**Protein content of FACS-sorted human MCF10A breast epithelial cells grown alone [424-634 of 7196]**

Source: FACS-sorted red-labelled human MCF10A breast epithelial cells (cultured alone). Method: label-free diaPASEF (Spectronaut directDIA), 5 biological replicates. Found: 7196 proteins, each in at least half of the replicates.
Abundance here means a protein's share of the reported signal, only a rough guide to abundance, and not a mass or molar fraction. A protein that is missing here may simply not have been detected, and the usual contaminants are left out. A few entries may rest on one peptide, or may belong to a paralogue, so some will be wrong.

| gene name | description | share (ppm) |
| --- | --- | --- |
| SYNCRIP | Heterogeneous nuclear ribonucleoprotein Q | 470 |
| PSMA6 | Proteasome subunit alpha type-6 | 470 |
| CAND1 | Cullin-associated NEDD8-dissociated protein 1 | 460 |
| VDAC3 | Non-selective voltage-gated ion channel VDAC3 | 460 |
| EIF6 | Eukaryotic translation initiation factor 6 | 460 |
| TARS1 | Threonine--tRNA ligase 1, cytoplasmic | 460 |
| DSP | Desmoplakin | 460 |
| ETF1 | Eukaryotic peptide chain release factor subunit 1 | 460 |
| RAB6A | Ras-related protein Rab-6A | 460 |
| PLP2 | Proteolipid protein 2 | 460 |
| PSMC1 | 26S proteasome regulatory subunit 4 | 460 |
| PRMT1 | Protein arginine N-methyltransferase 1 | 460 |
| PRPF19 | Pre-mRNA-processing factor 19 | 460 |
| ACTR2 | Actin-related protein 2 | 460 |
| CALU | Calumenin | 460 |
| RPL4 | Large ribosomal subunit protein uL4 | 460 |
| LGALS3 | Galectin-3 | 450 |
| EBP | 3-beta-hydroxysteroid-Delta(8),Delta(7)-isomerase | 450 |
| SARNP | SAP domain-containing ribonucleoprotein | 450 |
| COTL1 | Coactosin-like protein | 450 |
| AARS1 | Alanine--tRNA ligase, cytoplasmic | 450 |
| STT3A | Dolichyl-diphosphooligosaccharide--protein glycosyltransferase subunit STT3A | 450 |
| RPL32 | Large ribosomal subunit protein eL32 | 450 |
| ILF2 | Interleukin enhancer-binding factor 2 | 450 |
| NACA | Nascent polypeptide-associated complex subunit alpha, muscle-specific form | 450 |
| CAPNS1 | Calpain small subunit 1 | 440 |
| ATP1B3 | Sodium/potassium-transporting ATPase subunit beta-3 | 440 |
| ADH5 | Alcohol dehydrogenase class-3 | 440 |
| SF3B3 | Splicing factor 3B subunit 3 | 440 |
| CTTN | Src substrate cortactin | 440 |
| SUCLG1 | Succinate--CoA ligase [ADP/GDP-forming] subunit alpha, mitochondrial | 440 |
| LMNB2 | Lamin-B2 | 440 |
| MGST2 | Microsomal glutathione S-transferase 2 | 440 |
| CMTM4 | CKLF-like MARVEL transmembrane domain-containing protein 4 | 440 |
| RPL19 | Large ribosomal subunit protein eL19 | 440 |
| TMPO | Lamina-associated polypeptide 2, isoforms beta/gamma | 440 |
| IMMT | MICOS complex subunit MIC60 | 440 |
| EIF3B | Eukaryotic translation initiation factor 3 subunit B | 440 |
| PSMD4 | 26S proteasome non-ATPase regulatory subunit 4 | 430 |
| PSMB2 | Proteasome subunit beta type-2 | 430 |
| EIF4H | Eukaryotic translation initiation factor 4H | 430 |
| TMEM33 | Transmembrane protein 33 | 430 |
| IFI16 | Gamma-interferon-inducible protein 16 | 430 |
| YBX3 | Y-box-binding protein 3 | 430 |
| SAP18 | Histone deacetylase complex subunit SAP18 | 420 |
| ATAD3A | ATPase family AAA domain-containing protein 3A | 420 |
| CAPN2 | Calpain-2 catalytic subunit | 420 |
| PRDX4 | Peroxiredoxin-4 | 420 |
| PSMD13 | 26S proteasome non-ATPase regulatory subunit 13 | 420 |
| PSMB1 | Proteasome subunit beta type-1 | 420 |
| NOP56 | Nucleolar protein 56 | 420 |
| APEH | Acylamino-acid-releasing enzyme | 420 |
| RBM14 | RNA-binding protein 14 | 420 |
| PSMB6 | Proteasome subunit beta type-6 | 420 |
| RPL18A | Large ribosomal subunit protein eL20 | 420 |
| TXNDC5 | Thioredoxin domain-containing protein 5 | 420 |
| MT2A | Metallothionein-2 | 420 |
| GFUS | GDP-L-fucose synthase | 420 |
| TOP1 | DNA topoisomerase 1 | 420 |
| EFHD2 | EF-hand domain-containing protein D2 | 420 |
| OCIAD1 | OCIA domain-containing protein 1 | 410 |
| SRSF3 | Serine/arginine-rich splicing factor 3 | 410 |
| RPL36A | Large ribosomal subunit protein eL42 | 410 |
| PSME1 | Proteasome activator complex subunit 1 | 410 |
| PRMT5 | Protein arginine N-methyltransferase 5 | 410 |
| PSMD3 | 26S proteasome non-ATPase regulatory subunit 3 | 410 |
| LARP1 | La-related protein 1 | 410 |
| PDCD6IP | Programmed cell death 6-interacting protein | 410 |
| EIF3A | Eukaryotic translation initiation factor 3 subunit A | 410 |
| BCAP31 | B-cell receptor-associated protein 31 | 410 |
| ECHS1 | Enoyl-CoA hydratase, mitochondrial | 410 |
| GARS1 | Glycine--tRNA ligase | 410 |
| HSPH1 | Heat shock protein 105 kDa | 400 |
| IDH3A | Isocitrate dehydrogenase [NAD] subunit alpha, mitochondrial | 400 |
| RPS28 | Small ribosomal subunit protein eS28 | 400 |
| H2AC21 | Histone H2A type 2-B | 400 |
| JUP | Junction plakoglobin | 400 |
| ACSL3 | Fatty acid CoA ligase Acsl3 | 400 |
| MAP4 | Microtubule-associated protein 4 | 400 |
| CNDP2 | Cytosolic non-specific dipeptidase | 400 |
| API5 | Apoptosis inhibitor 5 | 400 |
| NUDC | Nuclear migration protein nudC | 400 |
| LBR | Delta(14)-sterol reductase LBR | 400 |
| ACTR3 | Actin-related protein 3 | 390 |
| TSSC4 | U5 small nuclear ribonucleoprotein TSSC4 | 390 |
| CYB5R3 | NADH-cytochrome b5 reductase 3 | 390 |
| ENO2 | Gamma-enolase | 390 |
| AHSA1 | Activator of 90 kDa heat shock protein ATPase homolog 1 | 390 |
| DDX1 | ATP-dependent RNA helicase DDX1 | 390 |
| PSMD11 | 26S proteasome non-ATPase regulatory subunit 11 | 390 |
| ATP5F1E/ATP5F1EP2 | ATP synthase F(1) complex subunit epsilon, mitochondrial | 380 |
| CBR1 | Carbonyl reductase [NADPH] 1 | 380 |
| ABCE1 | ATP-binding cassette sub-family E member 1 | 380 |
| SDHA | Succinate dehydrogenase [ubiquinone] flavoprotein subunit, mitochondrial | 380 |
| PSMA2 | Proteasome subunit alpha type-2 | 380 |
| UBE2M | NEDD8-conjugating enzyme Ubc12 | 380 |
| NAXE | NAD(P)H-hydrate epimerase | 380 |
| SF3B1 | Splicing factor 3B subunit 1 | 380 |
| BZW1 | eIF5-mimic protein 2 | 380 |
| TSPO | Translocator protein | 380 |
| ADSS2 | Adenylosuccinate synthetase isozyme 2 | 380 |
| MTDH | Protein LYRIC | 370 |
| DLST | Dihydrolipoyllysine-residue succinyltransferase component of 2-oxoglutarate dehydrogenase complex, mitochondrial | 370 |
| ACTN1 | Alpha-actinin-1 | 370 |
| PGM1 | Phosphoglucomutase-1 | 370 |
| PRPH | Peripherin | 370 |
| RAB2A | Ras-related protein Rab-2A | 370 |
| PSAT1 | Phosphoserine aminotransferase | 370 |
| UBE2L3 | Ubiquitin-conjugating enzyme E2 L3 | 370 |
| PSMA4 | Proteasome subunit alpha type-4 | 370 |
| RBM8A | RNA-binding protein 8A | 370 |
| ELAVL1 | ELAV-like protein 1 | 370 |
| SNRNP70 | U1 small nuclear ribonucleoprotein 70 kDa | 370 |
| EIF5B | Eukaryotic translation initiation factor 5B | 370 |
| AK1 | Adenylate kinase isoenzyme 1 | 370 |
| RPL39/RPL39P5 | Large ribosomal subunit protein eL39 | 370 |
| GCN1 | Stalled ribosome sensor GCN1 | 360 |
| PPCS | Phosphopantothenate--cysteine ligase | 360 |
| APEX1 | DNA repair nuclease/redox regulator APEX1 | 360 |
| KARS1 | Lysine--tRNA ligase | 360 |
| PSMD2 | 26S proteasome non-ATPase regulatory subunit 2 | 360 |
| ATP5F1D | ATP synthase F(1) complex subunit delta, mitochondrial | 360 |
| COPB2 | Coatomer subunit beta' | 360 |
| ALDH3A2 | Aldehyde dehydrogenase family 3 member A2 | 360 |
| SNU13 | NHP2-like protein 1 | 360 |
| DDX39B | Spliceosome RNA helicase DDX39B | 360 |
| UBE2D3 | Ubiquitin-conjugating enzyme E2 D3 | 360 |
| CTSB | Cathepsin B | 350 |
| VARS1 | Valine--tRNA ligase | 350 |
| YWHAQ | 14-3-3 protein theta | 350 |
| ARCN1 | Coatomer subunit delta | 350 |
| KYNU | Kynureninase | 350 |
| DDT | D-dopachrome decarboxylase | 350 |
| TPT1 | Translationally-controlled tumor protein | 350 |
| LYPLA1 | Acyl-protein thioesterase 1 | 350 |
| NAA15 | N-alpha-acetyltransferase 15, NatA auxiliary subunit | 350 |
| TFAM | Transcription factor A, mitochondrial | 350 |
| MAT2A | S-adenosylmethionine synthase isoform type-2 | 350 |
| PPP2R1A | Serine/threonine-protein phosphatase 2A 65 kDa regulatory subunit A alpha isoform | 350 |
| COPA | Coatomer subunit alpha | 340 |
| RPL9 | Large ribosomal subunit protein uL6 | 340 |
| SERPINH1 | Serpin H1 | 340 |
| ALYREF | THO complex subunit 4 | 340 |
| MYBBP1A | Myb-binding protein 1A | 340 |
| HMGA1 | High mobility group protein HMG-I/HMG-Y | 340 |
| USP14 | Ubiquitin carboxyl-terminal hydrolase 14 | 340 |
| SRP14 | Signal recognition particle 14 kDa protein | 340 |
| DSG2 | Desmoglein-2 | 340 |
| SEPTIN9 | Septin-9 | 340 |
| HSPA4L | Heat shock 70 kDa protein 4L | 330 |
| CPNE3 | Copine-3 | 330 |
| TPM4 | Tropomyosin alpha-4 chain | 330 |
| CLPX | ATP-dependent clpX-like chaperone, mitochondrial | 330 |
| CORO1C | Coronin-1C | 330 |
| ANXA3 | Annexin A3 | 330 |
| SPTBN1 | Spectrin beta chain, non-erythrocytic 1 | 330 |
| NDUFS1 | NADH-ubiquinone oxidoreductase 75 kDa subunit, mitochondrial | 330 |
| BZW2 | eIF5-mimic protein 1 | 330 |
| CTNNA1 | Catenin alpha-1 | 330 |
| TMX1 | Thioredoxin-related transmembrane protein 1 | 330 |
| PTBP1 | Polypyrimidine tract-binding protein 1 | 330 |
| PSMA5 | Proteasome subunit alpha type-5 | 330 |
| SAFB2 | Scaffold attachment factor B2 | 330 |
| PSMC6 | 26S proteasome regulatory subunit 10B | 330 |
| UGP2 | UTP--glucose-1-phosphate uridylyltransferase | 330 |
| AP2B1 | AP-2 complex subunit beta | 330 |
| PRDX5 | Peroxiredoxin-5, mitochondrial | 330 |
| SNRPD1 | Small nuclear ribonucleoprotein Sm D1 | 320 |
| CPVL | Probable serine carboxypeptidase CPVL | 320 |
| PGM2 | Phosphopentomutase | 320 |
| RANBP1 | Ran-specific GTPase-activating protein | 320 |
| PCNA | Proliferating cell nuclear antigen | 320 |
| OGDH | 2-oxoglutarate dehydrogenase complex component E1 | 320 |
| GMPS | GMP synthase [glutamine-hydrolyzing] | 320 |
| KHDRBS1 | KH domain-containing, RNA-binding, signal transduction-associated protein 1 | 320 |
| COX5B | Cytochrome c oxidase subunit 5B, mitochondrial | 320 |
| GRHPR | Glyoxylate reductase/hydroxypyruvate reductase | 320 |
| MYO1B | Unconventional myosin-Ib | 320 |
| OAT | Ornithine aminotransferase, mitochondrial | 320 |
| U2AF1 | Splicing factor U2AF 35 kDa subunit | 320 |
| RBBP4 | Histone-binding protein RBBP4 | 320 |
| HSD17B4 | Peroxisomal multifunctional enzyme type 2 | 320 |
| SRPRB | Signal recognition particle receptor subunit beta | 320 |
| SPTAN1 | Spectrin alpha chain, non-erythrocytic 1 | 320 |
| ACSL1 | Long-chain-fatty-acid--CoA ligase 1 | 320 |
| SLIRP | SRA stem-loop-interacting RNA-binding protein, mitochondrial | 320 |
| CAPG | Macrophage-capping protein | 320 |
| TMED10 | Transmembrane emp24 domain-containing protein 10 | 320 |
| COPB1 | Coatomer subunit beta | 320 |
| LONP1 | Lon protease homolog, mitochondrial | 310 |
| PCMT1 | Protein-L-isoaspartate(D-aspartate) O-methyltransferase | 310 |
| ITGA6 | Integrin alpha-6 | 310 |
| KHSRP | Far upstream element-binding protein 2 | 310 |
| EIF4G1 | Eukaryotic translation initiation factor 4 gamma 1 | 310 |
| SNRPA1 | U2 small nuclear ribonucleoprotein A' | 310 |
| LETM1 | Mitochondrial proton/calcium exchanger protein | 310 |
| SEPTIN2 | Septin-2 | 310 |
| LAP3 | Cytosol aminopeptidase | 310 |
| AIFM1 | Apoptosis-inducing factor 1, mitochondrial | 310 |
| RPL24 | Large ribosomal subunit protein eL24 | 310 |
| PSMC4 | 26S proteasome regulatory subunit 6B | 310 |
| PTGES | Prostaglandin E synthase | 310 |
| CMBL | Carboxymethylenebutenolidase homolog | 310 |
| FKBP3 | Peptidyl-prolyl cis-trans isomerase FKBP3 | 310 |
| GNL3 | Guanine nucleotide-binding protein-like 3 | 310 |
| ADK | Adenosine kinase | 310 |
| NOLC1 | Nucleolar and coiled-body phosphoprotein 1 | 310 |
| GLRX3 | Glutaredoxin-3 | 310 |
| EIF3H | Eukaryotic translation initiation factor 3 subunit H | 300 |
| SSRP1 | FACT complex subunit SSRP1 | 300 |
| STOML2 | Stomatin-like protein 2, mitochondrial | 300 |